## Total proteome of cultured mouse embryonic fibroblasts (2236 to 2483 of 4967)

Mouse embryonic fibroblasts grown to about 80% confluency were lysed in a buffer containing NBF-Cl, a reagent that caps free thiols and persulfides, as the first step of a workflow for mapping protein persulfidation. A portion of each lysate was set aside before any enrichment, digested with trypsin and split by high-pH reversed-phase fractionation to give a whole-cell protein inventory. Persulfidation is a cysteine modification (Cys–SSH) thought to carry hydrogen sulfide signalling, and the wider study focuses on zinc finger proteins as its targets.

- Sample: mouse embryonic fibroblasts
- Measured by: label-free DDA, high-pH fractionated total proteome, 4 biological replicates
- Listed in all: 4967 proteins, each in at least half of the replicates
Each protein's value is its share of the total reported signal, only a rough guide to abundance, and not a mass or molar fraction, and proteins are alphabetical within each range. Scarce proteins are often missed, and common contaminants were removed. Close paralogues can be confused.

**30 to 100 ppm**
gene_name	protein_name
Aak1	AP2-associated protein kinase 1
Abcc1	Multidrug resistance-associated protein 1
Adnp	Activity-dependent neuroprotector homeobox protein
Akap1	A-kinase anchor protein 1, mitochondrial
Akt1	RAC-alpha serine/threonine-protein kinase
Apip	Methylthioribulose-1-phosphate dehydratase
Apool	MICOS complex subunit Mic27
Appl1	DCC-interacting protein 13-alpha
Arhgap5	Rho GTPase-activating protein 5
Arhgef17	Rho guanine nucleotide exchange factor 17
Arih2	E3 ubiquitin-protein ligase ARIH2
Arln	Sarcoplasmic/endoplasmic reticulum calcium ATPase regulator ARLN
Armc6	Armadillo repeat-containing protein 6
Atp6v1f	V-type proton ATPase subunit F
Atp6v1g1	V-type proton ATPase subunit G 1
Atp6v1h	V-type proton ATPase subunit H
Bak1	Bcl-2 homologous antagonist/killer
Bola2	BolA-like protein 2
Brix1	Ribosome biogenesis protein BRX1 homolog
Cab39	Calcium-binding protein 39
Cbx5	Chromobox protein homolog 5
Ccdc93	Coiled-coil domain-containing protein 93
Cda	Cytidine deaminase
Cdc123	Translation initiation factor eIF2 assembly protein
Cdc42bpb	Serine/threonine-protein kinase MRCK beta
Cdc73	Parafibromin
Cdca2	Cell division cycle-associated protein 2
Cep55	Centrosomal protein of 55 kDa
Cggbp1	CGG triplet repeat-binding protein 1
Chchd2	Coiled-coil-helix-coiled-coil-helix domain-containing protein 2
Chm	Rab proteins geranylgeranyltransferase component A 1
Chmp2a	Charged multivesicular body protein 2a
Chtop	Chromatin target of PRMT1 protein
Clns1a	Methylosome subunit pICln
Cnot10	CCR4-NOT transcription complex subunit 10
Col18a1	Collagen alpha-1(XVIII) chain
Cox5a	Cytochrome c oxidase subunit 5A, mitochondrial
Ctsl	Procathepsin L
Cttnbp2nl	CTTNBP2 N-terminal-like protein
Cwc27	Spliceosome-associated protein CWC27 homolog
Dck	Deoxycytidine kinase
Ddt	D-dopachrome decarboxylase
Ddx49	Probable ATP-dependent RNA helicase DDX49
Ddx51	ATP-dependent RNA helicase DDX51
Dgkh	Diacylglycerol kinase eta
Dlg1	Disks large homolog 1
Dr1	Protein Dr1
Dvl2	Segment polarity protein dishevelled homolog DVL-2
Ebf3	Transcription factor COE3
Edc3	Enhancer of mRNA-decapping protein 3
Efl1	Elongation factor-like GTPase 1
Eloa	Elongin-A
Ethe1	Persulfide dioxygenase ETHE1, mitochondrial
Exosc7	Exosome complex exonuclease RRP42
Fads2	Acyl-CoA 6-desaturase
Fam177a1	Protein FAM177A1
Fam91a1	Protein FAM91A1
Fhl3	Four and a half LIM domains protein 3
Fhod1	FH1/FH2 domain-containing protein 1
Frg1	Protein FRG1
Frmd4a	FERM domain-containing protein 4A
Gcfc2	Intron Large complex component GCFC2
Glyr1	Cytokine-like nuclear factor N-PAC
Gmpr2	GMP reductase 2
Golim4	Golgi integral membrane protein 4
Gpaa1	GPI-anchor transamidase component GPAA1
Haus5	HAUS augmin-like complex subunit 5
Hbs1l	HBS1-like protein
Htra1	Serine protease HTRA1
Il1rl1	Interleukin-1 receptor-like 1
Ints1	Integrator complex subunit 1
Ipo11	Importin-11
Ist1	IST1 homolog
Jmjd6	Bifunctional arginine demethylase and lysyl-hydroxylase JMJD6
Jun	Transcription factor Jun
Kdm2a	Lysine-specific demethylase 2A
Klhdc4	Kelch domain-containing protein 4
Kntc1	Kinetochore-associated protein 1
Lamtor1	Ragulator complex protein LAMTOR1
Larp4b	La-related protein 4B
Lig3	DNA ligase 3
Lrch3	DISP complex protein LRCH3
Man2b1	Lysosomal alpha-mannosidase
Map2k1	Dual specificity mitogen-activated protein kinase kinase 1
Map2k3	Dual specificity mitogen-activated protein kinase kinase 3
Mettl1	tRNA (guanine-N(7)-)-methyltransferase
Mettl13	eEF1A lysine and N-terminal methyltransferase
Mettl16	RNA N(6)-adenosine-methyltransferase METTL16
Mfn1	Mitofusin-1
Micos13	MICOS complex subunit MIC13
Mospd2	Motile sperm domain-containing protein 2
Mpp1	55 kDa erythrocyte membrane protein
Mrpl23	Large ribosomal subunit protein uL23m
Mrpl40	Large ribosomal subunit protein mL40
Mrpl44	Large ribosomal subunit protein mL44
Mrpl9	Large ribosomal subunit protein bL9m
Mrps23	Small ribosomal subunit protein mS23
Mrrf	Ribosome-recycling factor, mitochondrial
Mvd	Diphosphomevalonate decarboxylase
Myo5a	Unconventional myosin-Va
Naa30	N-alpha-acetyltransferase 30
Nacc1	Nucleus accumbens-associated protein 1
Ndrg3	Protein NDRG3
Ndufa8	NADH dehydrogenase [ubiquinone] 1 alpha subcomplex subunit 8
Nek9	Serine/threonine-protein kinase Nek9
Nfix	Nuclear factor 1 X-type
Noc2l	Nucleolar complex protein 2 homolog
Nub1	NEDD8 ultimate buster 1
Nubp2	Cytosolic Fe-S cluster assembly factor NUBP2
Nudt16l1	Tudor-interacting repair regulator protein
Nup37	Nucleoporin Nup37
Pc	Pyruvate carboxylase, mitochondrial
Pcid2	PCI domain-containing protein 2
Pcyox1	Prenylcysteine oxidase 1
Pdlim2	PDZ and LIM domain protein 2
Pfkp	ATP-dependent 6-phosphofructokinase, platelet type
Phldb2	Pleckstrin homology-like domain family B member 2
Pigs	GPI-anchor transamidase component PIGS
Plcd1	1-phosphatidylinositol 4,5-bisphosphate phosphodiesterase delta-1
Pld3	5'-3' exonuclease PLD3
Plxnb2	Plexin-B2
Pogz	Pogo transposable element with ZNF domain
Pold2	DNA polymerase delta subunit 2
Pole	DNA polymerase epsilon catalytic subunit A
Polr1d	DNA-directed RNA polymerases I and III subunit RPAC2
Pomp	Proteasome maturation protein
Ppm1f	Protein phosphatase 1F
Prc1	Protein regulator of cytokinesis 1
Prcp	Lysosomal Pro-X carboxypeptidase
Preb	Guanine nucleotide-exchange factor SEC12
Prim1	DNA primase small subunit
Prkar2b	cAMP-dependent protein kinase type II-beta regulatory subunit
Prkca	Protein kinase C alpha type
Prkcd	Protein kinase C delta type
Prp4k	Serine/threonine-protein kinase PRP4 homolog
Prrc1	Protein PRRC1
Psme3ip1	PSME3-interacting protein
Psmg2	Proteasome assembly chaperone 2
Ptgr3	Prostaglandin reductase-3
Ptpn9	Tyrosine-protein phosphatase non-receptor type 9
Pum1	Pumilio homolog 1
Pycr1	Pyrroline-5-carboxylate reductase 1, mitochondrial
Rabggta	Geranylgeranyl transferase type-2 subunit alpha
Rabggtb	Geranylgeranyl transferase type-2 subunit beta
Rbm15	RNA-binding protein 15
Rbm34	RNA-binding protein 34
Rbms1	RNA-binding motif, single-stranded-interacting protein 1
Rest	RE1-silencing transcription factor
Rin1	Ras and Rab interactor 1
Rnaseh2b	Ribonuclease H2 subunit B
Rnf20	E3 ubiquitin-protein ligase BRE1A
Rnf25	E3 ubiquitin-protein ligase RNF25
Rpl29	Large ribosomal subunit protein eL29
Rpp30	Ribonuclease P protein subunit p30
Rrp1b	Ribosomal RNA processing protein 1 homolog B
Sbf1	Myotubularin-related protein 5
Sbno1	Protein strawberry notch homolog 1
Scd2	Stearoyl-CoA desaturase 2
Sec16a	Protein transport protein Sec16A
Sec24a	Protein transport protein Sec24A
Setd3	Actin-histidine N-methyltransferase
Sh3bp4	SH3 domain-binding protein 4
Slain2	SLAIN motif-containing protein 2
Slc1a4	Neutral amino acid transporter A
Slc25a1	Tricarboxylate transport protein, mitochondrial
Slc35b2	Adenosine 3'-phospho 5'-phosphosulfate transporter 1
Slc38a2	Sodium-coupled neutral amino acid symporter 2
Slfn9	Schlafen family member 9
Smad4	Mothers against decapentaplegic homolog 4
Snap29	Synaptosomal-associated protein 29
Snap47	Synaptosomal-associated protein 47
Spart	Spartin
Spats2	Spermatogenesis-associated serine-rich protein 2
Srek1	Splicing regulatory glutamine/lysine-rich protein 1
Stom	Stomatin
Stx18	Syntaxin-18
Surf2	Surfeit locus protein 2
Tamm41	Phosphatidate cytidylyltransferase, mitochondrial
Tcf25	Ribosome quality control complex subunit TCF25
Timm23	Mitochondrial import inner membrane translocase subunit Tim23
Tmem115	Transmembrane protein 115
Tollip	Toll-interacting protein
Tradd	Tumor necrosis factor receptor type 1-associated DEATH domain protein
Trmt1	tRNA (guanine(26)-N(2))-dimethyltransferase
Trmt6	tRNA (adenine(58)-N(1))-methyltransferase non-catalytic subunit TRM6
Trrap	Transformation/transcription domain-associated protein
Tsen34	tRNA-splicing endonuclease subunit Sen34
Ttc1	Tetratricopeptide repeat protein 1
Tubgcp3	Gamma-tubulin complex component 3
Uba5	Ubiquitin-like modifier-activating enzyme 5
Unc119b	Protein unc-119 homolog B
Unc45a	Protein unc-45 homolog A
Unc5b	Netrin receptor UNC5B
Usp24	Ubiquitin carboxyl-terminal hydrolase 24
Usp4	Ubiquitin carboxyl-terminal hydrolase 4
Vwa8	von Willebrand factor A domain-containing protein 8
Wdr6	tRNA (34-2'-O)-methyltransferase regulator WDR6
Wipi2	WD repeat domain phosphoinositide-interacting protein 2
Zmiz1	Zinc finger MIZ domain-containing protein 1
Znf598	E3 ubiquitin-protein ligase ZNF598

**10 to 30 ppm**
gene	name
Akr7a2	Aflatoxin B1 aldehyde reductase member 2
Aldh7a1	Alpha-aminoadipic semialdehyde dehydrogenase
Armc1	Armadillo repeat-containing protein 1
Armc8	Armadillo repeat-containing protein 8
Aurka	Aurora kinase A
Bid	BH3-interacting domain death agonist
Brd2	Bromodomain-containing protein 2
Cbl	E3 ubiquitin-protein ligase CBL
Ccdc9	Coiled-coil domain-containing protein 9
Crabp2	Cellular retinoic acid-binding protein 2
Cul2	Cullin-2
Dera	Deoxyribose-phosphate aldolase
Dmap1	DNA methyltransferase 1-associated protein 1
Dnajb12	DnaJ homolog subfamily B member 12
Dph1	2-(3-amino-3-carboxypropyl)histidine synthase subunit 1
Esf1	ESF1 homolog
Gas1	Growth arrest-specific protein 1
Gtf3c4	General transcription factor 3C polypeptide 4
Hspb6	Heat shock protein beta-6
Ints4	Integrator complex subunit 4
Kcmf1	E3 ubiquitin-protein ligase KCMF1
Ltbp3	Latent-transforming growth factor beta-binding protein 3
Mapk14	Mitogen-activated protein kinase 14
Mlkl	Mixed lineage kinase domain-like protein
Mrps30	Large ribosomal subunit protein mL65
Ncoa5	Nuclear receptor coactivator 5
Ndufb3	NADH dehydrogenase [ubiquinone] 1 beta subcomplex subunit 3
Nip7	60S ribosome subunit biogenesis protein NIP7 homolog
Nudcd3	NudC domain-containing protein 3
Pacs1	Phosphofurin acidic cluster sorting protein 1
Ppil2	RING-type E3 ubiquitin-protein ligase PPIL2
Ppp4r1	Serine/threonine-protein phosphatase 4 regulatory subunit 1
Pxk	PX domain-containing protein kinase-like protein
Rabep2	Rab GTPase-binding effector protein 2
Rad50	DNA repair protein RAD50
Rbm19	Probable RNA-binding protein 19
Sdad1	Protein SDA1 homolog
Spg21	Maspardin
Sugp1	SURP and G-patch domain-containing protein 1
Sumf2	Inactive C-alpha-formylglycine-generating enzyme 2
Tbl2	Transducin beta-like protein 2
Tor1aip2	Torsin-1A-interacting protein 2
Ttc39b	Tetratricopeptide repeat protein 39B
Ubac2	Ubiquitin-associated domain-containing protein 2
Ubfd1	Ubiquitin domain-containing protein UBFD1
Wrnip1	ATPase WRNIP1
Ythdf1	YTH domain-containing family protein 1
Zc3h14	Zinc finger CCCH domain-containing protein 14